# NPEPL1, CYTOSOL_AP domain-containing protein in Cavia porcellus

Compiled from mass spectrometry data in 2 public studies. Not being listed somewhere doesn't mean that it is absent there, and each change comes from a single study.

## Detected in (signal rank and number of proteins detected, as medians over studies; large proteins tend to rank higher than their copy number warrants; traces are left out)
sclera  no. 1600 of 6100 (1 study)
retina  no. 1800 of 6600 (1 study)
choroid  no. 2400 of 6700 (1 study)

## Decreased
aortic constriction plus isoproterenol heart failure vs sham control [left ventricle free wall of guinea pig hearts]: 1.5x (n=4)